**MSMEG_3948 – acyltransferase, ws/dgat/mgat subfamily protein in Mycolicibacterium smegmatis**

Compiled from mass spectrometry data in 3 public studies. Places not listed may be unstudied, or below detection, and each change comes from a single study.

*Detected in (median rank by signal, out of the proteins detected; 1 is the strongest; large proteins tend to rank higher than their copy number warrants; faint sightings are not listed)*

• cultured cells — rank 870 of 3100 (2 studies, 720 to 1000)

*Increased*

• Mycolicibacterium smegmatis MC2 155 cultures grown in 7H9 medium; heat shock 45 °C for 3 h vs 37 °C, wild type: 2.2-fold (n=3)
• Mycolicibacterium smegmatis wild-type cells grown to mid-log phase in 7H9 medium; riboflavin supplementation vs none: 1.5-fold (n=3)